# Glucose and mannose pathway metabolites in control human brain organoids

Brain organoids are three-dimensional cultures grown from human induced pluripotent stem cells that self-organise into tissue resembling the developing brain. These organoids come from control donors and serve as the reference for a study of PMM2-CDG, an inherited disorder in which deficiency of phosphomannomutase 2 limits the conversion of mannose 6-phosphate to mannose 1-phosphate and so the supply of GDP-mannose for protein glycosylation. Polar metabolites were extracted from whole organoids and measured with a targeted panel centred on glucose and mannose metabolism.

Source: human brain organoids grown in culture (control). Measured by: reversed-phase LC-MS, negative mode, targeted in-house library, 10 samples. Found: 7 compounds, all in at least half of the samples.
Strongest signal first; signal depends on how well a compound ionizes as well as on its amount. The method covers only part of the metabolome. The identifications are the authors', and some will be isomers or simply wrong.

1. Lactic acid
2. Pyruvic acid
3. Taurine
4. Glucose
5. Glucose 6-phosphate
6. Sorbitol
7. GDP-mannose

Lactic acid gives by far the strongest signal, followed by pyruvic acid, taurine and glucose. This fits the strongly glycolytic metabolism typical of organoids, whose inner regions are often poorly oxygenated. GDP-mannose, the sugar donor that depends on phosphomannomutase 2, is detected at low signal, and signal strength differs between compounds, so ranks across them are only approximate. The replicates are individual organoids, several from each cell line, so they represent fewer donors than their number suggests.